# Chmp1b2, Charged multivesicular body protein 1B2 in Rattus norvegicus

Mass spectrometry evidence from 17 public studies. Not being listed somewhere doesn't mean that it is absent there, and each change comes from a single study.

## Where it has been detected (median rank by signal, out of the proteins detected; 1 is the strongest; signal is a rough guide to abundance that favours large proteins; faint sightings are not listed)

* kidney tubules  rank 760 of 5900 (1 study)
* urine  rank 580 of 1900 (1 study)
* glomerulus  rank 1100 of 6200 (1 study)
* medial prefrontal cortex  rank 1400 of 4500 (1 study)
* nucleus accumbens  rank 1800 of 5900 (2 studies, 1400 to 2300)
* bone marrow mesenchymal stromal cells  rank 2100 of 7300 (1 study)
* cerebellar white matter  rank 1800 of 4900 (1 study)
* cerebellum molecular layer  rank 1900 of 5100 (1 study)
* INS-1E cells  rank 2700 of 10000 (1 study)
* frontal cortex  rank 2200 of 4800 (1 study)
* hippocampus  rank 2700 of 6800 (4 studies, 2100 to 3300)
* INS-1 cells  rank 2400 of 5000 (1 study)
* kidney  rank 3100 of 7600 (2 studies, 2700 to 3400)
* heart  rank 2900 of 5500 (2 studies)
* NR8383 cells  rank 3100 of 6000 (1 study)
* prostate  rank 2600 of 3900 (1 study)

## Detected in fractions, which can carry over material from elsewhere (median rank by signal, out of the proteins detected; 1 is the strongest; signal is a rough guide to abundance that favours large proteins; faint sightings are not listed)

* INS-1E cells, cytoplasm  rank 1400 of 6800 (1 study)

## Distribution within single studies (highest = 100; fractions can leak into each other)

* fractions of INS-1E cells: cytoplasm 100, whole 41, nucleus 8, membranes 3

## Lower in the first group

* frontal cortex of 30-week-old rats | spontaneously hypertensive vs Wistar Kyoto rats, both 30 weeks old | 2.1x (n=4)

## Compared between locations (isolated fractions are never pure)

* Rattus norvegicus INS-1E cells | cytoplasm vs total lysate | 1.9x higher (n=3)
* Rattus norvegicus INS-1E cells | membrane fraction vs total lysate | 14x lower (n=3)
* Rattus norvegicus INS-1E cells | nucleus vs total lysate | 5.2x lower (n=3)